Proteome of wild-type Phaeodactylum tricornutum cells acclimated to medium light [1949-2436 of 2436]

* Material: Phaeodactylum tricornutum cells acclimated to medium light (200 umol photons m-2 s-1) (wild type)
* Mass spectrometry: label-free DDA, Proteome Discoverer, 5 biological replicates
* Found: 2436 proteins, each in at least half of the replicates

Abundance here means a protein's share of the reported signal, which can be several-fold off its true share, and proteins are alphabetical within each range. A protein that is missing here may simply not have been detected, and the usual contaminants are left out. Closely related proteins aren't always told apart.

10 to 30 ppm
Phatr2_10024 (RRM domain-containing protein); Phatr2_12028 (Uncharacterized protein); Phatr2_14096 (Thioredoxin domain-containing protein); Phatr2_14626 (Nucleoside phosphorylase domain-containing protein); Phatr2_14682 (peptidylprolyl isomerase); Phatr2_15423 (Dihydroorotate dehydrogenase (quinone), mitochondrial); Phatr2_16375 (submitted name: Pyrroline-5-carboxylate reductase); Phatr2_16698 (Transaldolase); Phatr2_16982 (Glutathione S-transferase); Phatr2_18008 (Ubiquitin carboxyl-terminal hydrolase); Phatr2_19982 (JAB1/MPN/MOV34 metalloenzyme domain-containing protein); Phatr2_21135 (Uncharacterized protein); Phatr2_2182 (CP-type G domain-containing protein); Phatr2_21988 (Pyruvate, phosphate dikinase); Phatr2_22113 (Aspartokinase); Phatr2_24922 (DNA-directed RNA polymerase subunit); Phatr2_28219 (AAA+ ATPase domain-containing protein); Phatr2_28482 (Cleavage and polyadenylation specificity factor); Phatr2_28833 (CAAX prenyl protease); Phatr2_29029 (Methionyl-tRNA synthetase); Phatr2_292 (Myosin motor domain-containing protein); Phatr2_31632 (Uncharacterized protein); Phatr2_33304 (Small nuclear ribonucleoprotein Sm D2); Phatr2_33844 (PsbP C-terminal domain-containing protein); Phatr2_34419 (DUF6824 domain-containing protein); Phatr2_34775 (Ornithine cyclodeaminase); Phatr2_34853 (Uncharacterized protein); Phatr2_35594 (Threonine synthase).
Phatr2_35971 (Cyclic nucleotide-binding domain-containing protein); Phatr2_36721 (Uncharacterized protein); Phatr2_40199 (DUF1995 domain-containing protein); Phatr2_41875 (3'(2'),5'-bisphosphate nucleotidase); Phatr2_42129 (thioredoxin-disulfide reductase (NADPH)); Phatr2_42529 (Uncharacterized protein); Phatr2_42800 (Ankyrin repeat protein); Phatr2_42962 (submitted name: 2-phosphoglycerate dehydratase); Phatr2_43026 (Tetratricopeptide SHNi-TPR domain-containing protein); Phatr2_43205 (Uncharacterized protein); Phatr2_43479 (PDZ domain-containing protein); Phatr2_44042 (C3H1-type domain-containing protein); Phatr2_44089 (submitted name: Actin related protein); Phatr2_44646 (Uncharacterized protein); Phatr2_44659 (Uncharacterized protein); Phatr2_44823 (Carbohydrate kinase PfkB domain-containing protein); Phatr2_44831 (Very-long-chain (3R)-3-hydroxyacyl-CoA dehydratase); Phatr2_45548 (dAMP1 SANT/Myb-like domain-containing protein); Phatr2_45918 (NAD(P)-binding protein); Phatr2_46332 (Uncharacterized protein); Phatr2_46405 (PDZ domain-containing protein); Phatr2_46608 (TATA-binding protein interacting (TIP20) domain-containing protein); Phatr2_46841 (VWFA domain-containing protein); Phatr2_47058 (PUM-HD domain-containing protein); Phatr2_47268 (Uncharacterized protein); Phatr2_47289 (Uncharacterized protein); Phatr2_47393 (Nuclear pore protein); Phatr2_47573 (Uncharacterized protein).
Phatr2_47861 (K Homology domain-containing protein); Phatr2_47994 (Uncharacterized protein); Phatr2_48118 (Uncharacterized protein); Phatr2_48625 (Urease accessory protein UreD); Phatr2_49030 (Uncharacterized protein); Phatr2_49529 (FHA domain-containing protein); Phatr2_49670 (L domain-like protein); Phatr2_49720 (Myb-like domain-containing protein); Phatr2_50076 (Myotubularin phosphatase domain-containing protein); Phatr2_50500 (NAD-dependent epimerase/dehydratase domain-containing protein); Phatr2_50535 (DUF1279 domain-containing protein); Phatr2_50671 (Uncharacterized protein); Phatr2_50961 (Protein-serine/threonine kinase); Phatr2_51560 (submitted name: Short-chain dehydrogenase/reductase); Phatr2_51604 (Uncharacterized protein); Phatr2_6457 (Uncharacterized protein); Phatr2_8521 (J domain-containing protein); Phatr2_8773 (Non-specific serine/threonine protein kinase); Phatr2_9829 (Eukaryotic translation initiation factor 4E); Phatr3_EG02471 (HSF-type DNA-binding domain-containing protein); Phatr3_EG02584 (Methenyltetrahydrofolate cyclohydrolase); PHATRDRAFT_bd1176 (Palmitoyltransferase); PHATRDRAFT_bd1384 (SURF1-like protein); PHATRDRAFT_bd1639 (Uncharacterized protein); PHATRDRAFT_bd420 (Glutathione S-transferase); PHATRDRAFT_bd955 (DNA-directed RNA polymerase subunit); PHATRDRAFT_bd972 (Ammonium transporter).

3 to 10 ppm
Phatr2_10306 (Uncharacterized protein); Phatr2_10354 (CCR4-Not complex component Not1 C-terminal domain-containing protein); Phatr2_10925 (Ubiquitin-like domain-containing protein); Phatr2_11151 (4-hydroxy-tetrahydrodipicolinate synthase); Phatr2_11373 (NADH:ubiquinone reductase (non-electrogenic)); Phatr2_11459 (Protein phosphatase); Phatr2_11703 (U3 small nucleolar RNA-associated protein 13 C-terminal domain-containing protein); Phatr2_11740 (OMPdecase); Phatr2_12031 (Formyl transferase N-terminal domain-containing protein); Phatr2_12140 (J domain-containing protein); Phatr2_12346 (Uncharacterized protein); Phatr2_12379 (Uncharacterized protein); Phatr2_12662 (c-Myc-binding protein); Phatr2_12925 (Tetrapyrrole methylase domain-containing protein); Phatr2_12981 (RNA helicase); Phatr2_13150 (Protein kinase domain-containing protein); Phatr2_13244 (Plant heme peroxidase family profile domain-containing protein); Phatr2_13384 (DNA topoisomerase 1); Phatr2_13538 (Mitochondrial carrier protein); Phatr2_13820 (Bystin); Phatr2_14103 (Ras-related GTP-binding protein).
Phatr2_14450 (Large ribosomal subunit protein uL30-like ferredoxin-like fold domain-containing protein); Phatr2_14639 (submitted name: Phosphoglycolate phosphatase); Phatr2_14770 (Thioredoxin domain-containing protein); Phatr2_1484 (ABC1 atypical kinase-like domain-containing protein); Phatr2_14917 (Methionyl-tRNA formyltransferase, mitochondrial); Phatr2_15374 (Seryl-tRNA synthetase); Phatr2_15479 (Protein kinase domain-containing protein); Phatr2_15968 (Xanthine dehydrogenase); Phatr2_16168 (Peptidase A1 domain-containing protein); Phatr2_16302 (submitted name: Protein fucoxanthin chlorophyll protein); Phatr2_16571 (submitted name: Phosphoglucomutase); Phatr2_16891 (Clathrin/coatomer adaptor adaptin-like N-terminal domain-containing protein); Phatr2_17344 (submitted name: Xanthine/uracil permease); Phatr2_17408 (DNA damage-binding protein 1); Phatr2_17427 (S-formylglutathione hydrolase); Phatr2_17555 (Mitochondrial carrier protein); Phatr2_18027 (Gamma-glutamyl kinase); Phatr2_18067 (Importin N-terminal domain-containing protein); Phatr2_19438 (G domain-containing protein); Phatr2_19692 (Dihydroorotase); Phatr2_19821 (Cytosolic Fe-S cluster assembly factor NUBP1 homolog).
Phatr2_1990 (RNA helicase); Phatr2_19979 (Acyl-coenzyme A oxidase); Phatr2_20262 (Cyclin-dependent kinase 2 homolog); Phatr2_20434 (submitted name: Regulatory proteasome non-atpase subunit 12); Phatr2_20708 (aspartyl aminopeptidase); Phatr2_20757 (Uroporphyrinogen decarboxylase); Phatr2_21316 (DNA topoisomerase 2); Phatr2_21350 (Succinyl-CoA:3-ketoacid-coenzyme A transferase); Phatr2_22064 (Uncharacterized protein); Phatr2_22658 (RNA 3'-terminal phosphate cyclase-like protein); Phatr2_228 (submitted name: Probable serca-type calcium ATPase); Phatr2_231 (Uncharacterized protein); Phatr2_23467 (Methylmalonate-semialdehyde dehydrogenase (CoA acylating)); Phatr2_23646 (AAA+ ATPase domain-containing protein); Phatr2_24120 (Uncharacterized protein); Phatr2_24439 (Uncharacterized protein); Phatr2_25549 (RNA helicase); Phatr2_25739 (Uncharacterized protein); Phatr2_26299 (Transmembrane 9 superfamily member); Phatr2_26387 (Importin N-terminal domain-containing protein); Phatr2_26422 (submitted name: Lutein deficient 1-like protein).
Phatr2_26714 (3-ketoacyl-CoA synthase); Phatr2_26853 (ATP-dependent RNA helicase); Phatr2_26952 (Ferrochelatase); Phatr2_27190 (UDP-glucose 4-epimerase); Phatr2_2808 (protein disulfide-isomerase); Phatr2_29887 (Nicotinate phosphoribosyltransferase); Phatr2_30519 (Pyruvate carboxylase); Phatr2_30585 (Transcription-repair coupling factor); Phatr2_31433 (ABC transporter domain-containing protein); Phatr2_31599 (submitted name: Succinate semialdehyde dehydrogenase); Phatr2_31725 (Uncharacterized protein); Phatr2_31834 (Uncharacterized protein); Phatr2_32202 (Lysine--tRNA ligase); Phatr2_3241 (Letm1 RBD domain-containing protein); Phatr2_32681 (Peptide-methionine (S)-S-oxide reductase); Phatr2_32684 (Uncharacterized protein); Phatr2_33342 (GST C-terminal domain-containing protein); Phatr2_33523 (Large ribosomal subunit protein bL21m); Phatr2_3362 (Adenosylmethionine decarboxylase); Phatr2_33633 (DNA topoisomerase (ATP-hydrolyzing)); Phatr2_33892 (Uncharacterized protein).
Phatr2_34457 (Protein unc-45 homolog B); Phatr2_34488 (ParB/Sulfiredoxin domain-containing protein); Phatr2_34747 (Phosphoribosylanthranilate isomerase); Phatr2_34902 (Methyltransferase); Phatr2_34965 (Lysine 2,3-aminomutase); Phatr2_34991 (Uncharacterized protein); Phatr2_35061 (Uncharacterized protein); Phatr2_35224 (Uncharacterized protein); Phatr2_35442 (Pre-mRNA-splicing factor Syf1-like N-terminal HAT-repeats domain-containing protein); Phatr2_35580 (DHHA2 domain-containing protein); Phatr2_35637 (NAD-dependent epimerase/dehydratase domain-containing protein); Phatr2_35958 (Alpha-L-glutamate ligase-related protein ATP-grasp domain-containing protein); Phatr2_35973 (Uncharacterized protein); Phatr2_36081 (Prokaryotic-type class I peptide chain release factors domain-containing protein); Phatr2_36197 (SnoaL-like domain-containing protein); Phatr2_36476 (RCC1-like domain-containing protein); Phatr2_36485 (Heat shock factor-binding protein 1-like); Phatr2_36801 (EXPERA domain-containing protein); Phatr2_37202 (Uncharacterized protein); Phatr2_37749 (Rubisco LSMT substrate-binding domain-containing protein); Phatr2_38076 (Uncharacterized protein).
Phatr2_38362 ((R)-citramalate synthase); Phatr2_38534 (Thioredoxin domain-containing protein); Phatr2_39274 (Calmodulin); Phatr2_39635 (ADP-ribosylglycohydrolase); Phatr2_39650 (Uncharacterized protein); Phatr2_40031 (Uncharacterized protein); Phatr2_40052 (NodB homology domain-containing protein); Phatr2_40783 (Uncharacterized protein); Phatr2_41038 (Uncharacterized protein); Phatr2_41064 (NFACT RNA-binding domain-containing protein); Phatr2_41214 (Anaphase-promoting complex subunit 1); Phatr2_41351 (ABC transporter domain-containing protein); Phatr2_41785 (RNA helicase); Phatr2_41811 (Uncharacterized protein); Phatr2_41969 (submitted name: Beta-ketoacyl-coa thiolase); Phatr2_42505 (Exocyst complex component Sec6); Phatr2_42547 (Uncharacterized protein); Phatr2_42548 (Uncharacterized protein); Phatr2_42567 (Endo-1,3(4)-beta-glucanase); Phatr2_42592 (UDENN domain-containing protein); Phatr2_42625 (Phospholipase A-2-activating protein).
Phatr2_42636 (Exportin-1/Importin-beta-like domain-containing protein); Phatr2_42758 (Uncharacterized protein); Phatr2_42824 (HSF-type DNA-binding domain-containing protein); Phatr2_42902 (CobW C-terminal domain-containing protein); Phatr2_42946 (Vesicle transport protein); Phatr2_42998 (Uncharacterized protein); Phatr2_43033 (UBX domain-containing protein); Phatr2_43081 (Tubulin--tyrosine ligase); Phatr2_43106 (Thioredoxin domain-containing protein); Phatr2_43116 (Digalactosyldiacylglycerol synthase); Phatr2_43202 (Sec1-like protein); Phatr2_43222 (Carbamoyltransferase); Phatr2_43258 (SGF29 C-terminal domain-containing protein); Phatr2_43298 (Phosphoglycerate mutase); Phatr2_43299 (ABC transporter); Phatr2_43302 (Uncharacterized protein); Phatr2_43322 (Uncharacterized protein); Phatr2_43336 (Nucleoporin); Phatr2_43374 (submitted name: 9-cis-epoxycarotenoid dioxygenase); Phatr2_43556 (TPM domain-containing protein); Phatr2_43581 (Secreted protein).
Phatr2_43745 (Uncharacterized protein); Phatr2_43760 (MHD domain-containing protein); Phatr2_43777 (Uncharacterized protein); Phatr2_43788 (Uncharacterized protein); Phatr2_43801 (Uncharacterized protein); Phatr2_43922 (Enhancer of mRNA-decapping protein 4 C-terminal domain-containing protein); Phatr2_44011 (Uncharacterized protein); Phatr2_44084 (C2 DOCK-type domain-containing protein); Phatr2_44232 (ATP-dependent Clp protease proteolytic subunit); Phatr2_44242 (Uncharacterized protein); Phatr2_44243 (Uncharacterized protein); Phatr2_44278 (Plastid lipid-associated protein/fibrillin conserved domain-containing protein); Phatr2_44279 (Uncharacterized protein); Phatr2_44335 (NADP-dependent oxidoreductase domain-containing protein); Phatr2_44360 (UBX domain-containing protein); Phatr2_44512 (CBS domain-containing protein); Phatr2_44632 (THO complex subunit 2); Phatr2_44695 (Peptidase M6-like domain-containing protein); Phatr2_44729 (K Homology domain-containing protein); Phatr2_44756 (ABC transporter domain-containing protein); Phatr2_44782 (Kinase).
Phatr2_44806 (DAGKc domain-containing protein); Phatr2_44863 (Polyribonucleotide nucleotidyltransferase); Phatr2_44959 (J domain-containing protein); Phatr2_44970 (Uncharacterized protein); Phatr2_44995 (Uncharacterized protein); Phatr2_45053 (DUF2267 domain-containing protein); Phatr2_45058 (Methyltransferase FkbM domain-containing protein); Phatr2_45073 (Beta-N-acetylhexosaminidase); Phatr2_45083 (Uncharacterized protein); Phatr2_45153 (Uncharacterized protein); Phatr2_45215 (DUF1995 domain-containing protein); Phatr2_45251 (TRUD domain-containing protein); Phatr2_45345 (Uncharacterized protein); Phatr2_45352 (Proteasome inhibitor PI31 subunit); Phatr2_45389 (HSF-type DNA-binding domain-containing protein); Phatr2_45520 (Uncharacterized protein); Phatr2_45522 (SnoaL-like domain-containing protein); Phatr2_45569 (Uncharacterized protein); Phatr2_45623 (Altered inheritance of mitochondria protein 24, mitochondrial); Phatr2_45693 (Uncharacterized protein); Phatr2_45880 (Large ribosomal subunit protein mL43).
Phatr2_45960 (Carboxypeptidase); Phatr2_46015 (2Fe-2S ferredoxin-type domain-containing protein); Phatr2_46077 ((d)CMP kinase); Phatr2_46109 (Fucosyltransferase); Phatr2_46172 (Plastid lipid-associated protein/fibrillin conserved domain-containing protein); Phatr2_46192 (Uncharacterized protein); Phatr2_46245 (Retinoblastoma-associated protein A-box domain-containing protein); Phatr2_46277 (UBL3-like ubiquitin domain-containing protein); Phatr2_46304 (C2 domain-containing protein); Phatr2_46317 (Protein LOW PSII ACCUMULATION 1, chloroplastic); Phatr2_46372 (submitted name: Absent, small, or homeotic discs 2); Phatr2_46394 (Uncharacterized protein); Phatr2_46444 (submitted name: Electron carrier protein); Phatr2_46516 (RNA cytidine acetyltransferase); Phatr2_46705 (Uncharacterized protein); Phatr2_46720 (NAD(P)-binding domain-containing protein); Phatr2_46728 (VOC domain-containing protein); Phatr2_46871 (submitted name: Ribulose-1,5-bisphosphate carboxylase/oxygenase small subunit N-methyltransferase I); Phatr2_46880 (Glutathione S-transferase); Phatr2_46903 (Protein phosphatase); Phatr2_46990 (NADP-dependent oxidoreductase domain-containing protein).
Phatr2_47019 (Uncharacterized protein); Phatr2_47039 (W2 domain-containing protein); Phatr2_47054 (Transcription initiation factor TFIID subunit 12 domain-containing protein); Phatr2_47212 (PRA1 family protein); Phatr2_47263 (Uncharacterized protein); Phatr2_47278 (BZIP domain-containing protein); Phatr2_47283 (DUF6824 domain-containing protein); Phatr2_47544 (PDZ domain-containing protein); Phatr2_47572 (Uncharacterized protein); Phatr2_47675 (Uncharacterized protein); Phatr2_47710 (WW domain-containing protein); Phatr2_47749 (J domain-containing protein); Phatr2_47784 (Chloride channel protein); Phatr2_47852 (Uncharacterized protein); Phatr2_47908 (Uncharacterized protein); Phatr2_48087 (Uncharacterized protein); Phatr2_48099 (Uncharacterized protein); Phatr2_48121 (Uncharacterized protein); Phatr2_48151 (submitted name: Metacaspase); Phatr2_48190 (Peptidase M3A/M3B catalytic domain-containing protein); Phatr2_48233 (Protein-S-isoprenylcysteine O-methyltransferase).
Phatr2_48292 (Transcription factor Iwr1 domain-containing protein); Phatr2_48375 (VWFA domain-containing protein); Phatr2_48468 (Uncharacterized protein); Phatr2_48580 (DRTGG domain-containing protein); Phatr2_48634 (Uncharacterized protein); Phatr2_48661 (Uncharacterized protein); Phatr2_48791 (Uncharacterized protein); Phatr2_48806 (Protein ENHANCED DISEASE RESISTANCE 2 C-terminal domain-containing protein); Phatr2_48809 (Uncharacterized protein); Phatr2_48859 (Transmembrane protein); Phatr2_48896 (Transmembrane protein); Phatr2_48933 (Uncharacterized protein); Phatr2_48966 (PPIase cyclophilin-type domain-containing protein); Phatr2_48977 (3-dehydrosphinganine reductase); Phatr2_49014 (Uncharacterized protein); Phatr2_49037 (Ubiquitin-like domain-containing protein); Phatr2_49086 (Uncharacterized protein); Phatr2_49158 (Thioredoxin domain-containing protein); Phatr2_49177 (Polynucleotide adenylyltransferase); Phatr2_49181 (Armadillo repeat-containing protein 6); Phatr2_49215 (VWFA domain-containing protein).
Phatr2_49341 (Uncharacterized protein); Phatr2_49386 (Lipase); Phatr2_49396 (NIPSNAP domain-containing protein); Phatr2_49469 (PSP proline-rich domain-containing protein); Phatr2_49547 (Uncharacterized protein); Phatr2_49604 (Peptidase M11 gametolysin domain-containing protein); Phatr2_49634 (Calmodulin); Phatr2_49652 (C-terminal processing peptidase); Phatr2_49659 (Sulfatase N-terminal domain-containing protein); Phatr2_49707 (Zincin); Phatr2_49718 (Uncharacterized protein); Phatr2_49723 (Ubiquitin-like domain-containing protein); Phatr2_49726 (ABC transporter domain-containing protein); Phatr2_49782 (CMP/dCMP-type deaminase domain-containing protein); Phatr2_49892 (Uncharacterized protein); Phatr2_49903 (Cystathionine gamma-synthase); Phatr2_49985 (Amino acid transporter transmembrane domain-containing protein); Phatr2_50019 (SPX domain-containing protein); Phatr2_50052 (ABC1 atypical kinase-like domain-containing protein); Phatr2_50132 (MIF4G domain-containing protein); Phatr2_50316 (PDZ domain-containing protein).
Phatr2_50336 (HMG box domain-containing protein); Phatr2_50377 (General transcription factor TFIIB); Phatr2_50384 (Peptide-methionine (S)-S-oxide reductase); Phatr2_50429 (Polysaccharide pyruvyl transferase domain-containing protein); Phatr2_50480 (Uncharacterized protein); Phatr2_50498 (Uncharacterized protein); Phatr2_50598 (Uncharacterized protein); Phatr2_50630 (CCAAT-binding factor domain-containing protein); Phatr2_50732 (Uncharacterized protein); Phatr2_51848 (Myosin motor domain-containing protein); Phatr2_52368 (Phospholipid-transporting ATPase); Phatr2_54168 (Monogalactosyldiacylglycerol synthase); Phatr2_54285 (Cation-transporting ATPase); Phatr2_54493 (submitted name: Udp-n-acetylglucosamine diphosphorylase); Phatr2_54535 (Methylmalonate-semialdehyde dehydrogenase (CoA acylating)); Phatr2_54656 (submitted name: HSP20); Phatr2_54677 (DNA polymerase); Phatr2_54703 (submitted name: Udp-n-acetylglucosamine pyrophosphorylase); Phatr2_54960 (Prohibitin); Phatr2_55102 (Amine oxidase); Phatr2_5720 (Maf-like protein).
Phatr2_6834 (adenine phosphoribosyltransferase); Phatr2_7426 (RRM domain-containing protein); Phatr2_8663 (CDP-diacylglycerol--glycerol-3-phosphate 3-phosphatidyltransferase); Phatr2_8717 (Serine hydroxymethyltransferase); Phatr2_8821 (ABC transporter); Phatr2_9033 (t-SNARE coiled-coil homology domain-containing protein); Phatr2_9283 (NADPH--hemoprotein reductase); Phatr2_9359 (Fructose-bisphosphatase); Phatr2_9617 (1,3-beta-glucan synthase); Phatr2_9927 (Uncharacterized protein); Phatr2_9987 (N(6)-L-threonylcarbamoyladenine synthase); Phatr3_EG01949 (Uncharacterized protein); Phatr3_EG02469 (Protein-tyrosine sulfotransferase); Phatr3_EG02497 (SANT domain-containing protein); Phatr3_EG02569 (Inosine-guanosine phosphorylase); Phatr3_EG02575 (Uncharacterized protein); Phatr3_EG02590 (C2 domain-containing protein); Phatr3_EG02646 (CRAL-TRIO domain-containing protein); Phatr3_EG02670 (Bromo domain-containing protein); Phatr3_J33646 (Integrase catalytic domain-containing protein); PHATRDRAFT_2271 (GTPase Der).
PHATRDRAFT_bd1435 (Uncharacterized protein); PHATRDRAFT_bd1469 (Cyclic nucleotide-binding domain-containing protein); PHATRDRAFT_bd1540 (VWFA domain-containing protein); PHATRDRAFT_bd1566 (SET domain-containing protein); PHATRDRAFT_bd1637 (U3 small nucleolar RNA-associated protein 22); PHATRDRAFT_bd1764 (SET domain-containing protein); PHATRDRAFT_bd289 (ER membrane protein complex subunit 7 beta-sandwich domain-containing protein); PHATRDRAFT_bd36 (alpha-1,2-Mannosidase); rpoA (DNA-directed RNA polymerase subunit alpha); YP_874434.1 (Ycf89).

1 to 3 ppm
Phatr2_10704 (Cyclin-dependent kinase 2 homolog); Phatr2_10722 (Helicase ATP-binding domain-containing protein); Phatr2_12121 (ABC1 atypical kinase-like domain-containing protein); Phatr2_13581 (DNA topoisomerase 2); Phatr2_14212 (Signal recognition particle receptor subunit alpha homolog); Phatr2_14787 (Dynamin N-terminal domain-containing protein); Phatr2_15224 (J domain-containing protein); Phatr2_15815 (H(+)-exporting diphosphatase); Phatr2_16147 (Uncharacterized protein); Phatr2_16722 (Glucose-6-phosphate isomerase); Phatr2_18080 (SAICAR synthetase); Phatr2_18199 (RNA helicase); Phatr2_19244 (O-phosphoserine phosphohydrolase); Phatr2_20677 (Uncharacterized protein); Phatr2_20857 (RRM domain-containing protein); Phatr2_22367 (submitted name: CULlin protein 3); Phatr2_25218 (ABC transporter domain-containing protein); Phatr2_259 (Uncharacterized protein); Phatr2_30334 (Phosphatase PP2A regulatory subunit A/Splicing factor 3B subunit 1-like HEAT repeat domain-containing protein); Phatr2_30648 (submitted name: Protein fucoxanthin chlorophyll a/c protein); Phatr2_31367 (Uncharacterized protein).
Phatr2_31963 (Uncharacterized protein); Phatr2_34631 (Transmembrane protein); Phatr2_35734 (Uncharacterized protein); Phatr2_36769 (Uncharacterized protein); Phatr2_37572 (Uncharacterized protein); Phatr2_38174 (Uncharacterized protein); Phatr2_38794 (GH16 domain-containing protein); Phatr2_39325 (Uncharacterized protein); Phatr2_40650 (Nicotinamide-nucleotide adenylyltransferase); Phatr2_41238 (AMP-dependent synthetase/ligase domain-containing protein); Phatr2_41518 (Methyltransferase FkbM domain-containing protein); Phatr2_42497 (Uncharacterized protein); Phatr2_42690 (K Homology domain-containing protein); Phatr2_43038 (Uncharacterized protein); Phatr2_43055 (Uncharacterized protein); Phatr2_43729 (Uncharacterized protein); Phatr2_44222 (submitted name: Enhanced disease susceptibility 5-like protein); Phatr2_44387 (Cyclic nucleotide-binding domain-containing protein); Phatr2_44776 (COG complex component COG2 C-terminal domain-containing protein); Phatr2_45697 (Suppressor of forked domain-containing protein); Phatr2_45887 (LrgB-like protein).
Phatr2_46080 (USP domain-containing protein); Phatr2_46303 (Uncharacterized protein); Phatr2_46565 (Tail specific protease domain-containing protein); Phatr2_46579 (NAD(P)-binding protein); Phatr2_46588 (Coatomer gamma subunit appendage Ig-like subdomain domain-containing protein); Phatr2_46687 (Bifunctional lysine-specific demethylase and histidyl-hydroxylase); Phatr2_46770 (Methyltransferase type 11 domain-containing protein); Phatr2_46993 (Uncharacterized protein); Phatr2_47062 (Nucleotide exchange factor Fes1 domain-containing protein); Phatr2_47618 (Uncharacterized protein); Phatr2_48519 (Uncharacterized protein); Phatr2_48916 (Polysaccharide pyruvyl transferase domain-containing protein); Phatr2_49223 (Serine protease); Phatr2_49836 (GPI transamidase component PIG-T); Phatr2_50120 (Uncharacterized protein); Phatr2_50257 (N-acetylgalactosaminide beta-1,3-galactosyltransferase); Phatr2_50588 (Uncharacterized protein); Phatr2_50589 (Uncharacterized protein); Phatr2_50635 (Alginate lyase domain-containing protein); Phatr2_51280 (Signal peptidase I); Phatr2_54082 (Malic enzyme).
Phatr2_54150 (submitted name: Heat shock protein Hsp20); Phatr2_54343 (submitted name: Histone acetyltransferase); Phatr2_54772 (submitted name: COP9 SigNalosome subunit 1); Phatr2_55013 (submitted name: N-methyl transferase); Phatr2_7528 (Thioredoxin-like fold domain-containing protein); Phatr2_9316 (Acyl-[acyl-carrier-protein] desaturase); PHATRDRAFT_47020 (Anamorsin homolog); YP_874445.1 (Uncharacterized protein ycf35).

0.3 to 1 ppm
Phatr2_17228 (5'-3' exonuclease domain-containing protein); Phatr2_18693 (Uncharacterized protein); Phatr2_25217 (ABC transporter domain-containing protein); Phatr2_37731 (E3 ubiquitin-protein ligase); Phatr2_46676 (MJ1316 RNA cyclic group end recognition domain-containing protein); Phatr2_47271 (Geranylgeranyl diphosphate synthase); Phatr2_9634 (ABC1 atypical kinase-like domain-containing protein); Phatr3_EG00092 (submitted name: Pyrophosphate-dependent phosphofructose kinase); Phatr3_J49962 (Uncharacterized protein).